Schizosaccharomyces pombe erb1 – Ribosome biogenesis protein erb1

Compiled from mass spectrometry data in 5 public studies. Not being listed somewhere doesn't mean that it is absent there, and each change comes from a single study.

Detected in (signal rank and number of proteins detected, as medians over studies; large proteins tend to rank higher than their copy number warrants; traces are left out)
- cultured cells  rank 1100 of 2400 (3 studies, 830 to 1600)

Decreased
- thiamine (5 h, slp1 repression) vs 0 h — fission yeast p41-nmt1:slp1 cells grown in EMM — 1.5× (n=4)
- phosphate-free medium for 12 h vs before starvation — Schizosaccharomyces pombe whole-cell lysates — 1.4×
- phosphate-free medium for 24 h vs before starvation — Schizosaccharomyces pombe whole-cell lysates — 1.5×

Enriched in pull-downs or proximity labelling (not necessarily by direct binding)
- Bin3-Protein A pull-down vs untagged control pull-down — Protein A pull-downs from Schizosaccharomyces pombe cells — quantified only in Bin3 bait (n=2)